# Map1a Microtubule-associated protein 1A in Mus musculus (entries 1 to 250 of 501)

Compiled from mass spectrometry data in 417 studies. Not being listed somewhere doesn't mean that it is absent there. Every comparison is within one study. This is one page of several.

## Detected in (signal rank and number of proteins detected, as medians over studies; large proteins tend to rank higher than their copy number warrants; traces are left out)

- prefrontal cortex [rank 18 of 5600 (4 studies, 10 to 36)]
- ventral tegmental area [rank 27 of 3200 (1 study)]
- medial prefrontal cortex [rank 36 of 2400 (1 study)]
- midbrain [rank 55 of 5100 (1 study)]
- forebrain [rank 60 of 4700 (2 studies, 52 to 69)]
- thalamus [rank 64 of 5200 (2 studies, 22 to 100)]
- cerebral cortex [rank 60 of 4400 (16 studies, middle half 33 to 150)]
- cultured hippocampal neurons [rank 66 of 4400 (1 study)]
- brain [rank 74 of 4400 (48 studies, middle half 33 to 190)]
- striatum [rank 80 of 4700 (11 studies, middle half 56 to 150)]
- hippocampus [rank 82 of 4100 (49 studies, middle half 36 to 170)]
- corpus callosum [rank 92 of 5100 (2 studies, 79 to 110)]
- olfactory bulb [rank 88 of 3600 (3 studies, 30 to 220)]
- motor cortex [rank 71 of 2100 (1 study)]
- cortex [rank 79 of 2500 (5 studies, 10 to 310)]
- hippocampal CA pyramidal cell layer [rank 120 of 3800 (1 study)]
- hippocampal graft (Homo sapiens with Mus musculus) [rank 180 of 7600 (1 study)]
- mixed forebrain culture [rank 130 of 3300 (1 study)]
- hippocampal neurons [rank 200 of 7300 (2 studies, 49 to 360)]
- dentate gyrus granule cell layer [rank 150 of 3700 (1 study)]
- somatosensory cortex [rank 39 of 250 (1 study)]
- caudate putamen [rank 97 of 1500 (1 study)]
- ventral mesencephalon [rank 99 of 1500 (1 study)]
- medial forebrain bundle [rank 100 of 1500 (1 study)]
- MH22a cells [rank 210 of 6300 (1 study)]
- spinal cord [rank 150 of 3300 (6 studies, 87 to 330)]
- dentate gyrus [rank 160 of 3800 (2 studies, 59 to 270)]
- nucleus accumbens [rank 120 of 1700 (4 studies, 24 to 130)]
- hippocampal slice culture [rank 130 of 1800 (1 study)]
- cortico-hippocampal neurons [rank 190 of 3800 (1 study)]
- frontal cortex [rank 210 of 4200 (3 studies, 210 to 250)]
- brainstem [rank 230 of 5000 (2 studies, 170 to 290)]
- peripheral nerve [rank 180 of 2900 (1 study)]
- cerebellum [rank 220 of 3400 (13 studies, middle half 140 to 300)]
- hypothalamus [rank 240 of 3900 (9 studies, middle half 170 to 400)]
- sciatic nerve [rank 250 of 3900 (4 studies, 75 to 420)]
- B16-F10 cells [rank 350 of 7400 (1 study)]
- embryo head [rank 360 of 7400 (1 study)]
- mast cells [rank 390 of 6600 (1 study)]
- Purkinje cells [rank 240 of 2600 (1 study)]
- dorsal root ganglion [rank 430 of 7900 (3 studies, 35 to 570)]
- skin fibroblasts [rank 360 of 5400 (1 study)]
- brain interstitial fluid [rank 110 of 510 (1 study)]
- forebrain excitatory neurons [rank 390 of 4700 (1 study)]
- cortical neurons (Mus musculus with West Nile virus) [rank 400 of 4800 (1 study)]
- cortical astrocytes [rank 420 of 3900 (2 studies, 180 to 660)]
- primary neurons [rank 510 of 5000 (2 studies, 250 to 780)]
- suprachiasmatic nucleus [rank 300 of 1500 (1 study)]
- lung fibroblasts [rank 660 of 7100 (1 study)]
- cortical neurons [rank 600 of 5200 (8 studies, middle half 360 to 1200)]
- NSC-34 cells [rank 670 of 6300 (1 study)]
- neural retina [rank 730 of 6200 (2 studies, 460 to 1000)]
- retina [rank 570 of 3800 (14 studies, middle half 310 to 1100)]
- ML-1 cells [rank 870 of 7000 (1 study)]
- astrocytes [rank 860 of 6800 (2 studies, 800 to 920)]
- inhibitory forebrain neurons [rank 680 of 3800 (1 study)]
- aortic arch [rank 500 of 1900 (2 studies, 160 to 850)]
- spinal cord stem cell cultures [rank 810 of 4900 (1 study)]
- diaphragm [rank 1000 of 6100 (1 study)]
- circle of Willis [rank 840 of 4000 (1 study)]
- thoracic aorta [rank 1300 of 7900 (1 study)]
- aorta [rank 930 of 4000 (4 studies, 220 to 1800)]
- cecal submucosal edema [rank 690 of 2100 (1 study)]
- glomeruli [rank 1500 of 9700 (1 study)]
- tenocytes [rank 1200 of 6200 (1 study)]
- pericytes [rank 1300 of 5000 (1 study)]
- NIH-3T3 cells [rank 1300 of 4900 (7 studies, 680 to 1700)]
- calvarial osteoblasts [rank 1300 of 4800 (1 study)]
- large intestine [rank 1700 of 7300 (1 study)]
- neocortex [rank 1500 of 5100 (1 study)]
- neural progenitor cells [rank 1000 of 2400 (1 study)]
- fibroblasts [rank 1700 of 6400 (2 studies, 450 to 3000)]
- cerebral microvessels [rank 1000 of 2300 (1 study)]
- cortical cultures [rank 1400 of 4200 (1 study)]
- lung tumor [rank 1500 of 4400 (1 study)]
- C2C12 myoblasts [rank 940 of 1700 (1 study)]
- cortical cultures (Mus musculus with Human alphaherpesvirus 1) [rank 1500 of 4100 (1 study)]
- embryonic cerebral cortex [rank 1900 of 6200 (2 studies, 1800 to 2000)]
- granulosa cells [rank 1400 of 3200 (1 study)]
- visceral adipose tissue [rank 1900 of 6300 (2 studies, 1600 to 2200)]
- epididymal white adipose tissue [rank 1700 of 4800 (3 studies, 880 to 1700)]
- heart left ventricle [rank 1800 of 5000 (3 studies, 1200 to 3400)]
- CLU177 cells [rank 1600 of 4100 (1 study)]
- TtT/GF cells [rank 1100 of 2000 (1 study)]
- cerebrospinal fluid [rank 1400 of 2800 (1 study)]
- cortical GFP-negative cells [rank 1600 of 3900 (2 studies, 1200 to 2100)]
- spinal cord neural stem cells [rank 1900 of 5400 (1 study)]
- tendon [rank 1500 of 3000 (2 studies, 880 to 2100)]
- Neuro-2a cells [rank 2300 of 6900 (3 studies, 670 to 2900)]
- gonadal adipose tissue [rank 2200 of 6400 (1 study)]
- 3T3-L1 adipocytes [rank 1500 of 3000 (1 study)]
- C2C12 myotubes [rank 1800 of 3800 (3 studies, 1500 to 2000)]
- embryonic fibroblasts [rank 2300 of 6400 (19 studies, middle half 2100 to 2900)]
- subcutaneous adipose tissue [rank 2400 of 6200 (2 studies, 2000 to 2700)]
- neural stem cells [rank 1900 of 4000 (3 studies, 500 to 2300)]
- nucleus pulposus [rank 2000 of 4300 (1 study)]
- C2C12 cells [rank 2400 of 6100 (2 studies, 2200 to 2600)]
- skeletal muscle [rank 1900 of 3700 (4 studies, 1300 to 3300)]
- small intestine [rank 2500 of 6000 (2 studies, 1900 to 3100)]
- superior mesenteric artery [rank 1600 of 2400 (1 study)]
- aortic root [rank 1700 of 2400 (1 study)]
- muscle-tendon junction [rank 2000 of 3400 (1 study)]
- heart [rank 2400 of 4800 (9 studies, middle half 1500 to 2900)]
- gonadal white adipocytes [rank 3000 of 7600 (1 study)]
- spleen [rank 3100 of 8100 (5 studies, 2500 to 4000)]
- neuroblastoma tumor [rank 3200 of 8200 (2 studies, 2900 to 3500)]
- CGR8 cells [rank 2800 of 6000 (1 study)]
- soleus muscle [rank 2500 of 5000 (3 studies, 2500 to 2800)]
- lymph node fibroblastic reticular cells [rank 1900 of 2800 (1 study)]
- subcutaneous white adipose tissue [rank 3100 of 7100 (2 studies, 1600 to 4600)]
- GT1-7 cells [rank 2400 of 3700 (1 study)]
- forearm bone [rank 3100 of 6400 (1 study)]
- brown adipose tissue [rank 3100 of 6300 (2 studies, 2400 to 3800)]
- brain endothelial cells [rank 2600 of 4300 (3 studies, 1800 to 3000)]
- quadriceps muscle [rank 2800 of 4700 (2 studies, 2100 to 3500)]
- cancer-associated fibroblasts [rank 3100 of 5500 (1 study)]
- NCU10K cells [rank 2500 of 3600 (1 study)]
- embryonic stem cells [rank 3400 of 6600 (10 studies, middle half 2900 to 4000)]
- kidney glomerulus [rank 3900 of 8800 (1 study)]
- B16 cells [rank 3100 of 5600 (1 study)]
- muscle stem cells [rank 3200 of 5900 (2 studies, 3100 to 3300)]
- cardiac outflow tract [rank 3400 of 6200 (1 study)]
- microglia [rank 3300 of 6100 (4 studies, 2300 to 6500)]
- MEF cells [rank 3100 of 5100 (1 study)]
- glomerulus [rank 3700 of 7200 (2 studies, 3600 to 3700)]
- bone marrow [rank 3500 of 6200 (1 study)]
- stomach [rank 4000 of 7700 (3 studies, 1700 to 4000)]
- pluripotent stem cells [rank 3900 of 7000 (1 study)]
- ovary [rank 3900 of 6900 (2 studies, 2900 to 4900)]
- lung [rank 4000 of 7000 (5 studies, 810 to 5900)]
- cardiomyocytes [rank 3600 of 5500 (1 study)]
- adipose tissue [rank 3900 of 6500 (1 study)]
- spermatogonia [rank 4200 of 7300 (1 study)]
- MIN6 cells [rank 4600 of 8300 (1 study)]
- colon [rank 4700 of 8200 (4 studies, 3000 to 6200)]
- intestine [rank 4700 of 7800 (2 studies, 4200 to 5300)]
- testis [rank 5600 of 8900 (2 studies, 5000 to 6200)]
- pancreatic islets [rank 5800 of 8500 (2 studies, 5800 to 5900)]

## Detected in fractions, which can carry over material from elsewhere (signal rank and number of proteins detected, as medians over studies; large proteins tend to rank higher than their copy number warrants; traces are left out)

- brain, RNA-bound proteins (XRNAX) [rank 4 of 670 (1 study)]
- hippocampus, autophagic vesicles [rank 13 of 1800 (1 study)]
- spinal cord, insoluble fraction [rank 31 of 3800 (1 study)]
- brain, ribosomes [rank 12 of 340 (1 study)]
- cerebral cortex, synaptoneurosomes [rank 55 of 5500 (2 studies, 33 to 77)]
- cerebral cortex, synaptic fraction [rank 31 of 1700 (1 study)]
- brain, synaptic vesicles [rank 49 of 3100 (1 study)]
- striatum, crude synaptosomes [rank 32 of 830 (1 study)]
- cerebral cortex, cytosol [rank 120 of 8200 (1 study)]
- hippocampus, cytosol [rank 140 of 7800 (1 study)]
- brain, synaptoneurosomes [rank 110 of 4300 (1 study)]
- brain, membranes [rank 120 of 3700 (4 studies, 32 to 270)]
- brain, synaptosomes [rank 92 of 1800 (1 study)]
- striatum, synaptosomes [rank 140 of 4300 (2 studies, 48 to 240)]
- hippocampus, FACS-sorted mossy fiber synaptosomes [rank 130 of 2400 (1 study)]
- brain and spinal cord, myelin [rank 170 of 4400 (1 study)]
- primary myoblasts, cytoplasm [rank 160 of 3800 (1 study)]
- hippocampus, plaque penumbra 2 [rank 55 of 440 (1 study)]
- brain, amyloid plaques [rank 67 of 610 (1 study)]
- hippocampus, soluble fraction [rank 100 of 1500 (1 study)]
- cerebral cortex, synaptosomes [rank 220 of 6400 (2 studies, 32 to 420)]
- brain, myelin [rank 110 of 1300 (2 studies, 12 to 210)]
- hippocampus, plaque penumbra 1 [rank 63 of 360 (1 study)]
- hippocampus, synaptic membranes [rank 200 of 2900 (1 study)]
- prefrontal cortex, synaptic membranes [rank 220 of 3100 (1 study)]
- hippocampus, synaptosomes [rank 290 of 3900 (6 studies, 24 to 440)]
- inferior colliculus, synaptosome-enriched P2 fraction [rank 340 of 4700 (1 study)]
- cerebral cortex, synaptic membranes [rank 170 of 1100 (1 study)]
- brain, mitochondria [rank 280 of 2700 (2 studies, 200 to 340)]
- brain, extracellular vesicles [rank 240 of 2100 (3 studies, 88 to 930)]
- brain, peptide fraction (molecular weight cut-off filtrate) [rank 140 of 630 (1 study)]
- synaptosomes [rank 290 of 2300 (2 studies, 250 to 330)]
- cerebellum, synaptic membranes [rank 340 of 3000 (1 study)]
- brain, pericentric heterochromatin [rank 400 of 2800 (1 study)]
- striatum synaptosomes, synaptosomes [rank 390 of 2500 (1 study)]
- cortical neurons, membranes [rank 340 of 1900 (1 study)]
- striatum, synaptic membranes [rank 420 of 3000 (1 study)]
- retina, membranes [rank 540 of 4200 (1 study)]
- cortical neuron neurites, neurites [rank 640 of 4500 (1 study)]
- frontal cortex, synaptosomes [rank 540 of 3000 (1 study)]
- pluripotent stem cells, chromatin [rank 820 of 5600 (1 study)]
- forebrain, integral membranes [rank 500 of 1900 (1 study)]
- cortical neuron soma, soma [rank 870 of 5800 (1 study)]
- astrocytes, culture medium [rank 750 of 3400 (1 study)]
- embryonic fibroblasts, membranes [rank 790 of 3700 (1 study)]
- brain, nucleus [rank 880 of 3100 (1 study)]
- C2C12 cells, cytoplasm [rank 1800 of 6900 (1 study)]

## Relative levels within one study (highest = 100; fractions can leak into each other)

- cerebellum 100, telencephalon 91, spleen 44, kidney 42, down to heart 25
- brain 100, liver 10, kidney 10
- brain 100, liver 13, kidney 10
- brain 100, heart 6, skeletal muscle 4, subcutaneous white adipose tissue 4, down to bone marrow 1
- dorsal spinal cord 100, sciatic nerve 63, dorsal root ganglion 51, paw skin 3

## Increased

- whole aorta of Srf-floxed mice treated with tamoxifen | smooth muscle Srf knockout vs Cre-negative control | 1.7× (n=6)
- membrane fraction of bone marrow cells from INR leukemic mice cultured ex vivo | methyl beta-cyclodextrin (24 h) vs vehicle | 3.4× (n=3)
- brain of C57BL/6J mice | 4 weeks vs 1 week of age | 3.1× (n=9)
- cerebrospinal fluid of mice | A30P alpha-synuclein transgenic vs wild type, at 18 months of age | 8.4× (n=6)
- cerebrospinal fluid of mice | 18 months vs 3 months of age, A30P transgenic | quantified only in A30P 18 mo (n=6)
- mouse embryonic stem cells (E14TG2a) differentiated towards epiblast-like cells | 48 h of epiblast-like cell induction vs untreated | 3.7× (n=4)
- mouse embryonic stem cells (E14TG2a) differentiated towards epiblast-like cells | 72 h of epiblast-like cell induction vs untreated | 2.3× (n=4)
- mouse E14Tg2a embryonic stem cells | serum/LIF steady state vs 2iL ground state | 1.8× (n=3)
- mouse E14Tg2a embryonic stem cells | epiblast-like stem cells (72 h) vs 2iL ground state | 2.6× (n=3)
- mouse E14Tg2a embryonic stem cells | 2iL to serum/LIF for 1 day vs 2iL | 2.6× (n=3)
- mouse E14Tg2a embryonic stem cells | 2iL to serum/LIF for 3 days vs 2iL | 2.8× (n=3)
- mouse E14Tg2a embryonic stem cells | 2iL to serum/LIF for 7 days vs 2iL | 2× (n=3)
- mouse embryonic stem cell-derived gastruloids | 48 h vs 0 h | 2.1× (n=3)
- heart tissue of mice | heterozygous Chchd10 mutant knock-in vs wild type | 1.5× (n=4)
- heart of young mice | cardiac-specific Cox10 knockout vs wild type | 2× (n=5)
- heart tissue of mice | Barth syndrome model vs wild type, both given solvent | 34× (n=3)
- hearts of mice | AAV wild-type Rbm20 vs PBS, in wild-type mice | 2.1× (n=4)
- hearts of mice | Rbm20-R636Q homozygous (DCM) vs wild type, both given PBS | 2.6× (n=4)
- NP-40 soluble fraction of left ventricles of 14-17 week old mice | Rbm20 P635L knock-in vs wild type | 2.4× (n=6)
- NP-40 soluble fraction of left ventricles of 14-17 week old mice | Rbm20 R636Q knock-in vs wild type | 2.6× (n=6)
- left ventricular heart tissue of mice with cardiomyocyte-selective Rhot1/2 deletion or controls | cardiomyocyte Rhot1/2 knockout vs control, at 4 weeks of age | 1.4× (n=6)
- inguinal white adipose tissue of adult male C57BL/6J mice | high-fat diet-induced obesity vs chow-fed control | 2.3× (n=5)
- kidney of C57BL/6J mice | 4 weeks vs 1 week of age | 3.5× (n=10)
- mouse lung tumor-derived cells expressing Eml4-Alk variant 3 | brigatinib vs DMSO | quantified only in V3 brigatinib (n=4)
- allograft tumors of mouse melanoma cells grown in C57BL/6 mice | Ndufs4 knockout vs non-targeting control | 1.7× (n=4)
- neocortex lysate of CD-1 mice | P0 vs E17 | 1.7× (n=3)
- mouse NIH-3T3 fibroblasts | valinomycin with oleic acid vs valinomycin alone | quantified only in Valinomycin + oleic acid (n=3)
- right ventricle of mice | Pkp2 conditional knockout vs control | 1.4× (n=5)
- visceral white adipose tissue of adult male C57BL/6 mice | high-fat diet in low responders vs control diet | 3.2× (n=6)

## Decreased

- C2C12 mouse myotubes | sorafenib vs DMSO | 1.5× (n=3)
- corpus callosum of mice | lysolecithin lesion at 7 dpi vs no injection | 1.6× (n=4)
- corpus callosum of mice | lysolecithin lesion at 14 dpi vs no injection | 1.6× (n=5)
- primary cortical neurons cultured from E16.5 C57BL/6 mouse embryos | NMDA-induced chemical LTD vs untreated | 1.4× (n=4)
- mouse embryonic fibroblasts and early iPSC colonies during reprogramming with Yamanaka factors | CYLD-deficient vs wild-type, day 4 of reprogramming | 2.8× (n=3)
- mouse embryonic fibroblasts and early iPSC colonies during reprogramming with Yamanaka factors | day 3 vs day 0 of reprogramming, wild-type | 2.5× (n=3)
- mouse embryonic fibroblasts and early iPSC colonies during reprogramming with Yamanaka factors | day 3 vs day 0 of reprogramming, CYLD-deficient | 1.6× (n=3)
- 46C mouse embryonic stem cells | 2i + LIF medium vs serum + LIF medium | 2.6× (n=2)
- mouse embryonic stem cell-derived gastruloids | 120 h vs 0 h | 1.5× (n=3)
- cultured primary mouse mast cells | IgE and IL-33 vs untreated | 1.8× (n=4)
- cultured primary mouse mast cells | IgE, IL-4 and IL-33 vs untreated | 1.8× (n=4)
- mouse MBEC4 brain microvascular endothelial cells | low arginine vs normal arginine medium, both with DMSO | 1.6× (n=3)
- mouse embryonic fibroblast (MEF) cells | osmotic stress (sucrose 450 mosm/L, 24 h) vs control medium, both mock transfected | 2.7× (n=5)
- mouse embryonic fibroblast (MEF) cells | osmotic stress (sucrose 450 mosm/L, 24 h) vs control medium, both Bpgm knockdown | 1.8× (n=5)
- neural stem cells differentiated in culture from mouse E14 embryonic stem cells | Mettl9 knockout vs wild type | 1.6× (n=3)
- mouse NIH-3T3 fibroblasts | valinomycin vs vehicle | quantified only in DMSO control (n=3)
- mouse NIH/3T3 fibroblasts | cycloheximide vs control | 2.9× (n=4)
- back skin of adult mice | imiquimod with vehicle gel vs vehicle gel only | 1.5× (n=6)

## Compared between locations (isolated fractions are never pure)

- Mus musculus | brain capillary fraction vs whole brain lysate | 3× lower (n=4)
- Mus musculus | isolated brain endothelial cells vs full brain tissue | 45× lower (n=4)
- Mus musculus | cerebellum vs frontal cortex | 1.5× lower (n=8)
- Mus musculus | GFP-positive interneurons vs GFP-negative cells, both from sham mice | 1.7× higher (n=6)
- Mus musculus | dorsal spinal cord vs dorsal root ganglia | 1.9× higher (n=6)
- Mus musculus | kidney vs brain | 10× lower (n=2)
- Mus musculus | kidney vs brain | 11× lower (n=2)
- Mus musculus | liver vs brain | 9.8× lower (n=2)
- Mus musculus | liver vs brain | 7.9× lower (n=2)

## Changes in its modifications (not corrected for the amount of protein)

- S1008 phosphorylation (Q9QYR6): mouse 3T3-L1 adipocytes differentiated in culture | LY2090314 (100 nM, 20 min) vs DMSO | 8.8× higher (n=4)
- S1008 phosphorylation (Q9QYR6): mouse 3T3-L1 adipocytes differentiated in culture | insulin (100 nM, 10 min) vs no insulin, in control cells | 4× higher (n=6)
- S1008 phosphorylation (Q9QYR6): mouse 3T3-L1 adipocytes differentiated in culture | insulin (100 nM, 10 min) vs no insulin, in MPQ-treated cells | 5.5× higher (n=4)
- S1008 phosphorylation (Q9QYR6): mouse 3T3-L1 adipocytes differentiated in culture | dexamethasone vs untreated, both insulin-stimulated | 2× lower (n=4)